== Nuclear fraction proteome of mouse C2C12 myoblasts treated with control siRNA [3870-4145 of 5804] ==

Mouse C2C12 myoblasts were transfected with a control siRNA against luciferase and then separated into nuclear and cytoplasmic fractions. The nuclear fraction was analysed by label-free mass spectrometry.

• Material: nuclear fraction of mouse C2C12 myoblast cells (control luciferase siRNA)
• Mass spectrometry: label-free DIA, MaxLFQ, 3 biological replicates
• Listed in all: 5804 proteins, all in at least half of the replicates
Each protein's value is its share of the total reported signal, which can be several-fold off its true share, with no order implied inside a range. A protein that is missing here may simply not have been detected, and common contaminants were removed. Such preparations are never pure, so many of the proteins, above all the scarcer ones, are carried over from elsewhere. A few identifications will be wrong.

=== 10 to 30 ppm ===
• 1700037H04Rik RIKEN cDNA 1700037H04 gene
• Abcb7 Iron-sulfur clusters transporter ABCB7, mitochondrial | known location: mitochondrion
• Abraxas2 BRISC complex subunit Abraxas 2 | known location: cytoplasm and nucleus
• Acvr1 Activin receptor type-1 | known location: membrane
• Adam10 Disintegrin and metalloproteinase domain-containing protein 10 | known location: cell membrane and Golgi
• Aifm2 Ferroptosis suppressor protein 1 | known location: lipid droplet and cell membrane
• Aldh3b1 Aldehyde dehydrogenase family 3 member B1 | known location: cell membrane
• Alg12 Dol-P-Man:Man(7)GlcNAc(2)-PP-Dol alpha-1,6-mannosyltransferase | known location: endoplasmic reticulum
• Amfr E3 ubiquitin-protein ligase AMFR | known location: endoplasmic reticulum
• Ankle2 Ankyrin repeat and LEM domain-containing protein 2 | known location: endoplasmic reticulum
• Ankrd17 Ankyrin repeat domain-containing protein 17 | known location: cytoplasm and nucleus
• Aplf Aprataxin and PNK-like factor | known location: nucleus and chromosome
• Appl1 DCC-interacting protein 13-alpha | known location: early endosome membrane and nucleus
• Arih1 E3 ubiquitin-protein ligase ARIH1 | known location: cytoplasm and nucleus
• Arl1 ADP-ribosylation factor-like protein 1 | known location: Golgi and membrane
• Arl2 ADP-ribosylation factor-like protein 2 | known location: mitochondrion and cytoplasm
• Arl3 ADP-ribosylation factor-like protein 3 | known location: Golgi and cytoplasm
• Arvcf Splicing regulator ARVCF | known location: cell junction and adherens junction
• Atl2 Atlastin-2 | known location: endoplasmic reticulum
• Atp2b4 Plasma membrane calcium-transporting ATPase 4 | known location: membrane and cell projection
• Atp9b Probable phospholipid-transporting ATPase IIB | known location: Golgi
• Axl Tyrosine-protein kinase receptor UFO | known location: cell membrane
• B4galnt1 Beta-1,4 N-acetylgalactosaminyltransferase 1 | known location: Golgi
• B4galt1 Beta-1,4-galactosyltransferase 1 | known location: Golgi and cell membrane
• Bach1 Transcription regulator protein BACH1 | known location: nucleus
• Bahcc1 BAH and coiled-coil domain-containing protein 1
• Bhlhe41 Class E basic helix-loop-helix protein 41 | known location: nucleus
• Bnip3l BCL2/adenovirus E1B 19 kDa protein-interacting protein 3-like | known location: nucleus and endoplasmic reticulum
• Btbd2 BTB (POZ) domain-containing 2
• Bud23 18S rRNA (guanine-N(7))-methyltransferase | known location: nucleus and nucleoplasm
• Casp8ap2 CASP8-associated protein 2 | known location: cytoplasm and nucleus
• Cbll1 E3 ubiquitin-protein ligase Hakai | known location: nucleus and nucleoplasm
• Ccnh Cyclin-H | known location: nucleus
• Cdc42bpa Serine/threonine-protein kinase MRCK alpha | known location: cytoplasm and cell projection
• Cenpe Centromere-associated protein E | known location: cytoplasm and cytoskeleton
• Cenpu Centromere protein U | known location: cytoplasm and nucleus
• Cep41 Centrosomal protein of 41 kDa | known location: cytoplasm and cytoskeleton
• Cep43 Centrosomal protein 43 | known location: cytoplasm and cytoskeleton
• Cetn2 Centrin-2 | known location: cytoplasm and cytoskeleton
• Cgnl1 Cingulin-like protein 1 | known location: cell junction and tight junction
• Chd1l Chromodomain-helicase-DNA-binding protein 1-like | known location: nucleus and chromosome
• Ciapin1 Anamorsin | known location: cytoplasm and nucleus
• Clp1 Polyribonucleotide 5'-hydroxyl-kinase Clp1 | known location: nucleus
• Cluh Clustered mitochondria protein homolog | known location: cytoplasm and cytoplasmic granule
• Cnot10 CCR4-NOT transcription complex subunit 10 | known location: cytoplasm and nucleus
• Cobl Protein cordon-bleu | known location: cell membrane and cytoplasm
• Comtd1 Catechol O-methyltransferase domain-containing protein 1 | known location: membrane
• Cope Coatomer subunit epsilon | known location: cytoplasm and Golgi
• Cox18 Cytochrome c oxidase assembly protein COX18, mitochondrial | known location: mitochondrion
• Ctdsp1 Carboxy-terminal domain RNA polymerase II polypeptide A small phosphatase 1 | known location: nucleus
• Ctnnal1 Alpha-catulin | known location: cytoplasm and cytoskeleton
• Cyb5a Cytochrome b5 | known location: endoplasmic reticulum and microsome membrane
• D17h6s53e Uncharacterized protein C6orf47 homolog
• Dab2ip Disabled homolog 2-interacting protein | known location: cytoplasm and cell membrane
• Dcps m7GpppX diphosphatase | known location: cytoplasm and nucleus
• Dctn3 Dynactin subunit 3 | known location: cytoplasm and cytoskeleton
• Ddx19a ATP-dependent RNA helicase DDX19A | known location: cytoplasm and nucleus
• Ddx55 ATP-dependent RNA helicase DDX55 | known location: nucleus and nucleoplasm
• Dera Deoxyribose-phosphate aldolase | known location: cytoplasm and cytoplasmic granule
• Derl1 Derlin-1 | known location: endoplasmic reticulum
• Dhps Deoxyhypusine synthase
• Dhrs1 Dehydrogenase/reductase SDR family member 1 | known location: endoplasmic reticulum
• Dnaaf10 Dynein axonemal assembly factor 10 | known location: dynein axonemal particle
• Dnaaf5 Dynein axonemal assembly factor 5 | known location: cytoplasm and cytoplasmic granule
• Dnajc1 DnaJ homolog subfamily C member 1 | known location: endoplasmic reticulum and nucleus
• Dnajc21 DnaJ homolog subfamily C member 21 | known location: cytoplasm and nucleus
• Dock11 Dedicator of cytokinesis protein 11
• Dock8 Dedicator of cytokinesis protein 8 | known location: cytoplasm and cell membrane
• Drap1 Dr1-associated corepressor | known location: nucleus
• Dvl2 Segment polarity protein dishevelled homolog DVL-2 | known location: cell membrane and cytoplasm
• Dzip3 E3 ubiquitin-protein ligase DZIP3 | known location: cytoplasm
• E2f3 Transcription factor E2F3 | known location: nucleus
• E2f4 Transcription factor E2F4 | known location: nucleus
• Eefsec Selenocysteine-specific elongation factor | known location: cytoplasm and nucleus
• Eif2b1 Translation initiation factor eIF2B subunit alpha | known location: cytoplasm and cytosol
• Eml1 Echinoderm microtubule-associated protein-like 1 | known location: cytoplasm and perinuclear region
• Enpp4 Bis(5'-adenosyl)-triphosphatase enpp4 | known location: cell membrane
• Epb41l1 Band 4.1-like protein 1 | known location: cytoplasm and cytoskeleton
• Ercc3 General transcription and DNA repair factor IIH helicase/translocase subunit XPB | known location: nucleus
• Ercc4 DNA repair endonuclease XPF | known location: nucleus and chromosome
• Exoc5 Exocyst complex component 5 | known location: cytoplasm and midbody
• Fads3 Fatty acid desaturase 3 | known location: endoplasmic reticulum
• Faf1 FAS-associated factor 1 | known location: nucleus
• Faxc Failed axon connections homolog | known location: membrane
• Fbxw11 F-box/WD repeat-containing protein 11 | known location: cytoplasm and nucleus
• Fgfr1 Fibroblast growth factor receptor 1 | known location: cell membrane and nucleus
• Fnta Protein farnesyltransferase/geranylgeranyltransferase type-1 subunit alpha
• Fyco1 FYVE and coiled-coil domain-containing protein 1 | known location: cytoplasmic vesicle and autophagosome
• Galk2 N-acetylgalactosamine kinase
• Gap43 Neuromodulin | known location: cell membrane and cell projection
• Gbf1 Golgi-specific brefeldin A-resistance guanine nucleotide exchange factor 1 | known location: Golgi and endoplasmic reticulum
• Gclm Glutamate--cysteine ligase regulatory subunit
• Gga2 ADP-ribosylation factor-binding protein GGA2 | known location: Golgi and endosome membrane
• Git1 ARF GTPase-activating protein GIT1 | known location: cytoplasm and presynapse
• Glt8d2 Glycosyltransferase 8 domain-containing protein 2 | known location: membrane
• Gm14391 Predicted gene 14391
• Gmppa Mannose-1-phosphate guanylyltransferase regulatory subunit alpha | known location: cytoplasm
• Gns N-acetylglucosamine-6-sulfatase | known location: lysosome
• Gpd1l Glycerol-3-phosphate dehydrogenase 1-like protein | known location: cytoplasm
• Gphn Gephyrin | known location: postsynaptic cell membrane and cell membrane
• Gpsm1 G-protein-signaling modulator 1 | known location: cytoplasm and cytosol
• Grn Progranulin | known location: secreted and lysosome
• Hdac6 Protein deacetylase HDAC6 | known location: cytoplasm and cytoskeleton
• Helz2 3'-5' exoribonuclease HELZ2 | known location: cytoplasm
• Hoxa11 Homeobox protein Hox-A11 | known location: nucleus
• Hspa14 Heat shock 70 kDa protein 14 | known location: cytoplasm and cytosol
• Iars2 Isoleucine--tRNA ligase, mitochondrial | known location: mitochondrion
• Idi1 Isopentenyl-diphosphate Delta-isomerase 1 | known location: peroxisome
• Inppl1 Phosphatidylinositol 3,4,5-trisphosphate 5-phosphatase 2 | known location: cytoplasm and cytosol
• Itga6 Integrin alpha-6 | known location: cell membrane
• Itpa Inosine triphosphate pyrophosphatase | known location: cytoplasm
• Itpripl2 Inositol 1,4,5-trisphosphate receptor-interacting protein-like 2 | known location: membrane
• Kctd18 Potassium channel tetramerisation domain-containing 18
• Kntc1 Kinetochore-associated protein 1 | known location: cytoplasm and nucleus
• Lactb2 Endoribonuclease LACTB2 | known location: mitochondrion
• Lamc1 Laminin subunit gamma-1 | known location: secreted and extracellular space
• Lamtor5 Ragulator complex protein LAMTOR5 | known location: lysosome and cytoplasm
• Ldb3 LIM domain-binding protein 3 | known location: cytoplasm and perinuclear region
• Lin54 Protein lin-54 homolog | known location: nucleus
• Lmf1 Lipase maturation factor 1 | known location: endoplasmic reticulum
• Lnpk Endoplasmic reticulum junction formation protein lunapark | known location: endoplasmic reticulum
• Ly75 Lymphocyte antigen 75 | known location: membrane
• Maco1 Macoilin | known location: rough endoplasmic reticulum membrane and nucleus
• Maip1 m-AAA protease-interacting protein 1, mitochondrial | known location: mitochondrion
• Map2k3 Dual specificity mitogen-activated protein kinase kinase 3
• Mcat Malonyl-CoA-acyl carrier protein transacylase, mitochondrial | known location: mitochondrion
• Meak7 MTOR-associated protein MEAK7 | known location: membrane and cytoplasm
• Mecp2 Methyl-CpG-binding protein 2 | known location: nucleus
• Med30 Mediator of RNA polymerase II transcription subunit 30 | known location: nucleus
• Mex3d RNA-binding protein MEX3D | known location: cytoplasm and nucleus
• Mib1 E3 ubiquitin-protein ligase MIB1 | known location: cytoplasm and cytoskeleton
• Mif Macrophage migration inhibitory factor | known location: secreted and cytoplasm
• Mllt3 Protein AF-9 | known location: nucleus and chromosome
• Mpdz Multiple PDZ domain protein | known location: cell membrane and apical cell membrane
• Mpp2 MAGUK p55 subfamily member 2 | known location: cell projection and dendrite
• Mrpl20 Large ribosomal subunit protein bL20m | known location: mitochondrion
• Mrpl53 Large ribosomal subunit protein mL53 | known location: mitochondrion
• Mrpl55 Large ribosomal subunit protein mL55 | known location: mitochondrion
• Mrps12 Small ribosomal subunit protein uS12m | known location: mitochondrion
• Mrps15 Small ribosomal subunit protein uS15m | known location: mitochondrion
• Mrps21 Small ribosomal subunit protein bS21m | known location: mitochondrion
• Mrps22 Small ribosomal subunit protein mS22 | known location: mitochondrion
• Mrtfa Myocardin-related transcription factor A | known location: cytoplasm and nucleus
• mt-Nd2 NADH-ubiquinone oxidoreductase chain 2 | known location: mitochondrion
• Mtatp8 ATP synthase F(0) complex subunit 8 | known location: mitochondrion
• Mtcl3 Microtubule cross-linking factor 3 | known location: membrane
• Mtmr1 Phosphatidylinositol-3-phosphate phosphatase MTMR1 | known location: cell membrane and cytoplasm
• Mtnap1 Mitochondrial nucleoid-associated protein 1 | known location: mitochondrion
• Mtpap Poly(A) RNA polymerase, mitochondrial | known location: cytoplasm and mitochondrion
• Mtus1 Microtubule-associated tumor suppressor 1 homolog | known location: mitochondrion and Golgi
• Mvb12a Multivesicular body subunit 12A | known location: cytoplasm and cytoskeleton
• Naa10 N-alpha-acetyltransferase 10 | known location: cytoplasm and nucleus
• Naa35 N-alpha-acetyltransferase 35, NatC auxiliary subunit | known location: cytoplasm
• Nagk N-acetyl-D-glucosamine kinase
• Napg Gamma-soluble NSF attachment protein | known location: membrane and Golgi
• Naxd ATP-dependent (S)-NAD(P)H-hydrate dehydratase | known location: mitochondrion
• Nbr1 Next to BRCA1 gene 1 protein | known location: cytoplasm and cytoplasmic vesicle
• Ndufaf7 Protein arginine methyltransferase NDUFAF7, mitochondrial | known location: mitochondrion
• Nfil3 Nuclear factor interleukin-3-regulated protein | known location: nucleus
• Noa1 Nitric oxide-associated protein 1 | known location: mitochondrion
• Npnt Nephronectin | known location: secreted and extracellular space
• Nubp2 Cytosolic Fe-S cluster assembly factor NUBP2 | known location: nucleus and cytoplasm
• Nudcd2 NudC domain-containing protein 2 | known location: chromosome and centromere
• Ormdl3 ORM1-like protein 3 | known location: endoplasmic reticulum
• Osbp Oxysterol-binding protein 1 | known location: cytoplasm and cytosol
• P10404 MLV-related proviral Env polyprotein | known location: virion membrane and cell membrane
• Pafah1b3 Platelet-activating factor acetylhydrolase IB subunit alpha1 | known location: cytoplasm
• Parg Poly(ADP-ribose) glycohydrolase | known location: nucleus
• Parva Alpha-parvin | known location: cell junction and focal adhesion
• Pde8a High affinity cAMP-specific and IBMX-insensitive 3',5'-cyclic phosphodiesterase 8A
• Pdk3 [Pyruvate dehydrogenase (acetyl-transferring)] kinase isozyme 3, mitochondrial | known location: mitochondrion
• Pelo Protein pelota homolog | known location: cytoplasm
• Per1 Period circadian protein homolog 1 | known location: nucleus and cytoplasm
• Pex11b Peroxisomal membrane protein 11B | known location: peroxisome
• Pex2 Peroxisome biogenesis factor 2 | known location: peroxisome
• Pfkm ATP-dependent 6-phosphofructokinase, muscle type | known location: cytoplasm and cell projection
• Pgm1 Phosphoglucomutase-1 | known location: cytoplasm
• Piezo1 Piezo-type mechanosensitive ion channel component 1 | known location: endoplasmic reticulum and cell membrane
• Pip4k2c Phosphatidylinositol 5-phosphate 4-kinase type-2 gamma | known location: endoplasmic reticulum and cytoplasm
• Pisd Phosphatidylserine decarboxylase proenzyme, mitochondrial | known location: mitochondrion and cytoplasm
• Pkn2 Serine/threonine-protein kinase N2 | known location: cytoplasm and nucleus
• Plat Tissue-type plasminogen activator | known location: secreted and extracellular space
• Plbd2 Putative phospholipase B-like 2 | known location: lysosome
• Plod2 Procollagen-lysine,2-oxoglutarate 5-dioxygenase 2 | known location: rough endoplasmic reticulum membrane
• Plscr3 Phospholipid scramblase 3 | known location: mitochondrion and nucleus
• Pnpt1 Polyribonucleotide nucleotidyltransferase 1, mitochondrial | known location: cytoplasm and mitochondrion
• Polr3h DNA-directed RNA polymerase III subunit RPC8 | known location: nucleus
• Ppp2r3c Serine/threonine-protein phosphatase 2A regulatory subunit B'' subunit gamma | known location: nucleus and cytoplasm
• Ppp3r1 Calcineurin subunit B type 1 | known location: cytoplasm and cytosol
• Prr12 Proline-rich protein 12 | known location: nucleus and postsynaptic density
• Prr14l Proline-rich 14-like
• Prrc1 Protein PRRC1 | known location: Golgi and cytoplasm
• Prune2 Protein prune homolog 2 | known location: cytoplasm
• Psen1 Presenilin-1 | known location: endoplasmic reticulum and Golgi
• Psph Phosphoserine phosphatase | known location: cytoplasm and cytosol
• Ptcd3 Small ribosomal subunit protein mS39 | known location: mitochondrion
• Ptov1 Prostate tumor-overexpressed gene 1 protein homolog | known location: cytoplasm and nucleus
• Ptpra Receptor-type tyrosine-protein phosphatase alpha | known location: cell membrane and cell junction
• Ptprs Receptor-type tyrosine-protein phosphatase S | known location: cell membrane and cell projection
• Rab12 Ras-related protein Rab-12 | known location: recycling endosome membrane and lysosome
• Rab24 Ras-related protein Rab-24 | known location: cytoplasm and cytosol
• Rab4b Ras-related protein Rab-4B | known location: cell membrane and early endosome membrane
• Rb1 Retinoblastoma-associated protein | known location: nucleus and cytoplasm
• Rbl2 Retinoblastoma-like protein 2 | known location: nucleus
• Rflnb Refilin-B | known location: cytoplasm and cytoskeleton
• Rfx7 DNA-binding protein RFX7 | known location: nucleus
• Riok2 Serine/threonine-protein kinase RIO2 | known location: cytoplasm
• Rnf13 E3 ubiquitin-protein ligase RNF13 | known location: endoplasmic reticulum and late endosome membrane
• Rnf214 RING finger protein 214
• Rngtt mRNA-capping enzyme | known location: nucleus
• Rpap3 RNA polymerase II-associated protein 3
• Rpp25l Ribonuclease P protein subunit p25-like protein | known location: nucleus
• Rps6ka3 Ribosomal protein S6 kinase alpha-3 | known location: nucleus and cytoplasm
• Rtf2 Replication termination factor 2 | known location: chromosome
• Sec16a Protein transport protein Sec16A | known location: endoplasmic reticulum and Golgi
• Secisbp2l Selenocysteine insertion sequence-binding protein 2-like
• Sel1l Protein sel-1 homolog 1 | known location: endoplasmic reticulum
• Sema4c Semaphorin-4C | known location: postsynaptic density membrane and cytoplasmic vesicle
• Septin8 Septin-8 | known location: cytoplasm and cytoskeleton
• Setd3 Actin-histidine N-methyltransferase | known location: cytoplasm and nucleus
• Sidt2 SID1 transmembrane family member 2 | known location: lysosome and cell membrane
• Skic2 Superkiller complex protein 2 | known location: nucleus and cytoplasm
• Slc30a5 Proton-coupled zinc antiporter SLC30A5 | known location: Golgi and cytoplasmic vesicle
• Slc4a2 Anion exchange protein 2 | known location: apical cell membrane and basolateral cell membrane
• Slk STE20-like serine/threonine-protein kinase | known location: cytoplasm
• Slx4 Structure-specific endonuclease subunit SLX4 | known location: nucleus
• Smg6 Telomerase-binding protein EST1A | known location: nucleus and nucleolus
• Snrnp48 U11/U12 small nuclear ribonucleoprotein 48 kDa protein | known location: nucleus
• Snx18 Sorting nexin-18 | known location: endomembrane system and endosome membrane
• Speg Striated muscle-specific serine/threonine-protein kinase | known location: nucleus
• Sptlc2 Serine palmitoyltransferase 2 | known location: endoplasmic reticulum
• Srebf2 Sterol regulatory element-binding protein 2 | known location: endoplasmic reticulum and Golgi
• Srgap2 SLIT-ROBO Rho GTPase-activating protein 2 | known location: cell membrane and cell projection
• Srp9 Signal recognition particle 9 kDa protein | known location: cytoplasm
• Stk35 Serine/threonine-protein kinase 35 | known location: nucleus and nucleolus
• Sumf2 Inactive C-alpha-formylglycine-generating enzyme 2 | known location: endoplasmic reticulum
• Synpo2l Synaptopodin 2-like protein | known location: cytoplasm and cytoskeleton
• Taf1b TATA box-binding protein-associated factor RNA polymerase I subunit B | known location: nucleus and nucleolus
• Taf1c TATA box-binding protein-associated factor RNA polymerase I subunit C | known location: nucleus and nucleolus
• Tbc1d15 TBC1 domain family member 15 | known location: cytoplasm
• Tmem87a Transmembrane protein 87A | known location: cell membrane and Golgi
• Tnrc6b Trinucleotide repeat-containing gene 6B protein | known location: cytoplasm and p-body
• Tom1l2 TOM1-like protein 2
• Trim59 Tripartite motif-containing protein 59 | known location: endoplasmic reticulum
• Trip11 Thyroid hormone receptor interactor 11
• Tsen34 tRNA-splicing endonuclease subunit Sen34 | known location: nucleus and nucleolus
• Tubgcp3 Gamma-tubulin complex component 3 | known location: cytoplasm and cytoskeleton
• Txndc17 Thioredoxin domain-containing protein 17 | known location: cytoplasm
• Txndc9 Thioredoxin domain-containing protein 9 | known location: cytoplasm and nucleus
• Uaca Uveal autoantigen with coiled-coil domains and ankyrin repeats | known location: nucleus and cytoplasm
• Uba6 Ubiquitin-like modifier-activating enzyme 6
• Ube2j1 Ubiquitin-conjugating enzyme E2 J1 | known location: endoplasmic reticulum
• Ube2z Ubiquitin-conjugating enzyme E2 Z | known location: cytoplasm and nucleus
• Upf3b UPF3 regulator of nonsense transcripts homolog B (yeast)
• Usp16 Ubiquitin carboxyl-terminal hydrolase 16 | known location: nucleus and cytoplasm
• Vamp7 Vesicle-associated membrane protein 7 | known location: cytoplasmic vesicle and secretory vesicle membrane
• Vasp Vasodilator-stimulated phosphoprotein | known location: cytoplasm and cytoskeleton
• Vps45 Vacuolar protein sorting-associated protein 45 | known location: Golgi and endosome membrane
• Washc1 WASH complex subunit 1 | known location: early endosome membrane and recycling endosome membrane
• Washc4 WASH complex subunit 4 | known location: early endosome
• Wdr74 WD repeat-containing protein 74 | known location: nucleus and nucleolus
• Xpnpep3 Xaa-Pro aminopeptidase 3 | known location: mitochondrion and cytoplasm
• Xpo7 Exportin-7 | known location: cytoplasm and nucleus
• Xrn1 5'-3' exoribonuclease 1 | known location: cytoplasm
• Yipf5 Protein YIPF5 | known location: Golgi and cytoplasmic vesicle
• Yju2b Probable splicing factor YJU2B | known location: nucleus
• Zc3hav1 Zinc finger CCCH-type antiviral protein 1
• Zfp60 Zinc finger protein 60 | known location: nucleus
• Zfp719 Zinc finger protein 719
• Zfp748 Zinc finger protein 748
• Zfp948 Zinc finger protein 948
• Zfta Zinc finger translocation-associated protein
• Znf316 Zinc finger protein 316 | known location: nucleus
• Znf593 Zinc finger protein 593 | known location: nucleus and nucleolus
• Znf768 Zinc finger protein 768 | known location: nucleus and chromosome
• Znf8 Zinc finger protein 8 | known location: nucleus